**Saccharomyces cerevisiae DAP2 (Dipeptidyl aminopeptidase B)**

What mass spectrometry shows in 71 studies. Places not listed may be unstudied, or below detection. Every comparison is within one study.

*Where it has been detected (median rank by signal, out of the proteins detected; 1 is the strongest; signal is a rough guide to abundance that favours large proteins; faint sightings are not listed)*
- cultured cells  no. 1500 of 3500 (59 studies, middle half 1200 to 1900)

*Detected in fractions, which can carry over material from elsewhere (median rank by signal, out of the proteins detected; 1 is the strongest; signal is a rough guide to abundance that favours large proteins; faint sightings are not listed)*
- cultured cells, vacuolar membrane  no. 19 of 2600 (1 study)
- cultured cells, vacuoles  no. 68 of 1600 (4 studies, 58 to 80)
- cultured cells, carbonate-washed membranes  no. 110 of 2900 (1 study)
- cultured cells, crude membranes  no. 400 of 3500 (1 study)
- cultured cells, ER membranes, Elo3 immunoisolation  no. 340 of 2100 (1 study)
- cultured cells, ER membranes, Rtn1 immunoisolation  no. 350 of 1600 (1 study)
- cultured cells, soluble fraction  no. 440 of 1800 (1 study)
- cultured cells, 6,000 g pellet  no. 730 of 4000 (1 study)
- cultured cells, mitochondria  no. 950 of 3500 (2 studies, 690 to 1200)
- cultured cells, nucleus  no. 990 of 3400 (1 study)
- cultured cells, 12,000 g pellet  no. 1100 of 3600 (1 study)

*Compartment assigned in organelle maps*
- vacuole  yeast cells

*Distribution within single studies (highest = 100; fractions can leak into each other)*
- fractions of cultured cells: carbonate-washed membranes 100, ER membranes, Rtn1 immunoisolation 85, crude membranes 40, whole 14
- fractions of cultured cells: 6,000 g pellet 100, 3,000 g pellet 51, 12,000 g pellet 46, 1,000 g pellet 38, down to 78,000 g pellet 1

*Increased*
- tunicamycin (4 h) vs untreated [wild-type Saccharomyces cerevisiae cells grown in SCD medium]: 2.3× (n=4)
- rpn4 deletion vs wild type, both untreated [wild-type Saccharomyces cerevisiae cells grown in SCD medium]: 1.7× (n=4)
- tunicamycin (4 h) vs untreated, in rpn4 deletion cells [wild-type Saccharomyces cerevisiae cells grown in SCD medium]: 1.6× (n=4)
- nitrogen limitation (C/N 30) vs carbon limitation [Saccharomyces cerevisiae chemostat cultures at dilution rate 0.2 per hour]: 1.4× (n=2)
- nitrogen limitation (C/N 50) vs carbon limitation [Saccharomyces cerevisiae chemostat cultures at dilution rate 0.2 per hour]: 1.7× (n=2)
- replicatively aged vs young cells, both under caloric restriction [whole-cell extracts of Saccharomyces cerevisiae cells sorted by replicative age]: 3× (n=3)
- 10 h vs 0 h in sporulation medium [diploid SK1 budding yeast cells]: 1.6× (n=3)
- 2 ug/ml tunicamycin (3 h) vs untreated [whole-cell homogenate of Saccharomyces cerevisiae (strain SSY122) cells grown in SCD medium]: 1.8× (n=3)
- ethanol vs glucose as carbon source, wild type [Saccharomyces cerevisiae cells]: 1.7× (n=4)
- FAS2 promoter and 5' UTR swap vs wild type [baker's yeast cells]: 4.7× (n=4)

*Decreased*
- 42 °C for 60 min vs 25 °C, Hsf1-depleted Msn2/4-deleted cells [Saccharomyces cerevisiae cells]: 1.9× (n=3)
- atg13 pho81 double deletion vs wild type, both under phosphate starvation [Saccharomyces cerevisiae W303-derived yeast cells]: 1.5× (n=3)
- atg13 deletion vs wild type, both under nitrogen starvation [Saccharomyces cerevisiae W303-derived yeast cells]: 1.5× (n=3)
- atg13 pho81 double deletion vs wild type, both under nitrogen starvation [Saccharomyces cerevisiae W303-derived yeast cells]: 1.6× (n=3)
- 37 °C vs 23 °C in wild type [mitochondria isolated from Saccharomyces cerevisiae YPH499 cells]: 1.9× (n=4)

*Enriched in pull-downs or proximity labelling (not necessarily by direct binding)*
- Phb2-FLAG pull-down vs untagged wild-type control, LDS elution [anti-FLAG pull-downs from lysed mitochondria of Saccharomyces cerevisiae]: 2.9× (n=3)

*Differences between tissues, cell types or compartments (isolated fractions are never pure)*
- Elo3-isolated ER membranes vs whole cell lysate [Saccharomyces cerevisiae cells expressing Elo3 bait grown in SCD complete medium]: 12× higher (n=3)
- Rtn1-isolated ER membranes vs whole cell lysate [Saccharomyces cerevisiae cells expressing Rtn1 bait grown in SCD complete medium]: 11× higher (n=3)